gln-1 GLutamiNe synthetase (Glutamate-ammonia ligase), Caenorhabditis elegans

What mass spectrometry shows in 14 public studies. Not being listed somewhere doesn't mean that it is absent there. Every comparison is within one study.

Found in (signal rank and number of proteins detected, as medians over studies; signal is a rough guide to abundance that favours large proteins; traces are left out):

* whole organism; rank 2200 of 5100 (3 studies, 2000 to 3200)
* whole body; rank 2500 of 5100 (3 studies, 2000 to 2900)
* larva; rank 2100 of 3300 (1 study)
* whole animal; rank 2600 of 5000 (3 studies, 1200 to 2600)
* young adult; rank 2800 of 5200 (2 studies, 2200 to 3300)

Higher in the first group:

* day 6 vs day 0, wild type, in insoluble protein aggregates from Caenorhabditis elegans: 3.9× (n=3)

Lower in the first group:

* added Sip1 vs no added chaperone, in soluble fraction of lysate from non-synchronized hsp-17 deletion Caenorhabditis elegans heated at 37 °C: 3.4× (n=4)

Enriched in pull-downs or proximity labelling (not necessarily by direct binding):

* anti-Lys48-linked polyubiquitin IP vs anti-FLAG control IP, in immunoprecipitates from wild-type Caenorhabditis elegans at day 5 of adulthood: quantified only in K48 polyUb IP (n=3)